Title: Staphylococcus aureus ahpC – Alkyl hydroperoxide reductase C

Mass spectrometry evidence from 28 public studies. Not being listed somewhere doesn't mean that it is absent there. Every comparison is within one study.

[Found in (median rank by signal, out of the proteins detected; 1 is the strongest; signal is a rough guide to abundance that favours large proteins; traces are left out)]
cultured cells  no. 40 of 1300 (21 studies, middle half 21 to 65)
kidney abscess (Mus musculus with Staphylococcus aureus)  no. 550 of 2100 (1 study)
abscess interface (Mus musculus with Staphylococcus aureus)  no. 760 of 2200 (1 study)

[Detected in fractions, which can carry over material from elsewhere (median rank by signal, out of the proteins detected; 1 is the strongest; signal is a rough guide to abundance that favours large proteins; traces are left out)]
cultured cells, cytoplasm  no. 30 of 730 (1 study)
cultured cells, culture medium  no. 54 of 550 (4 studies, 21 to 84)
cultured cells, cell surface  no. 79 of 630 (2 studies, 11 to 150)
cultured cells, insoluble fraction  no. 150 of 600 (1 study)

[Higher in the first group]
xdrA mutant vs wild type, stationary phase (15 h), in secreted proteins (TCA-precipitated culture supernatant) of Staphylococcus aureus USA300 LAC grown in TSB for 15 h: 2.2× (n=3)
6 h vs 3 h of growth, in cells of Staphylococcus aureus USA300 LAC grown in TSB: 1.8× (n=4)
16 h vs 3 h of growth, in cells of Staphylococcus aureus USA300 LAC grown in TSB: 4.1× (n=4)
16 h vs 3 h of growth, in secreted proteins from Staphylococcus aureus USA300 LAC cultures grown in TSB: 2× (n=4)
SS1045B (0.5 uM, 18 h) vs DMSO vehicle, in culture supernatant (secretome) of methicillin-resistant Staphylococcus aureus MRSA-1369 grown in chemically defined medium: 1.6× (n=3)
growth on bovine serum vs growth on BHI, in Staphylococcus aureus JE2 (MRSA) cultures grown on agar: 1.5× (n=5)

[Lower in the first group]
nanopillar surface NW-850-5 vs smooth titanium control surface, in Staphylococcus aureus Newman cells recovered from titanium discs after 24 h: 1.9× (n=3)
pknB deletion vs wild type, in Staphylococcus aureus cultures exposed to acidic DMEM: 1.6× (n=4)
crizotinib (0.5x MIC, 2 h) vs untreated, in S. aureus Newman cultured in TSB: 2.6× (n=3)
A549 cell infection environment vs TSB medium, in ciprofloxacin-resistant Staphylococcus aureus (strain NCTC 8325 background): 1.8× (n=3)
A549 cell infection environment vs TSB medium, in ciprofloxacin-sensitive Staphylococcus aureus (strain NCTC 8325 background): 2.1× (n=3)
growth in milk vs growth on BHI, in Staphylococcus aureus JE2 (MRSA) cultures grown on agar: 3.8× (n=5)
growth in milk vs growth on bovine serum, in Staphylococcus aureus JE2 (MRSA) cultures grown on agar: 5.8× (n=5)

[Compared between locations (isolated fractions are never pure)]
abscess vs cortex, 4 days post infection, in Mus musculus: quantified only in Abscess 4 dpi (n=3)

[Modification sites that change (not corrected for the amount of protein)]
S148 phosphorylation (P0A0B7): stp deletion vs wild type, in Staphylococcus aureus cultures exposed to acidic DMEM: quantified only in wild type (n=4)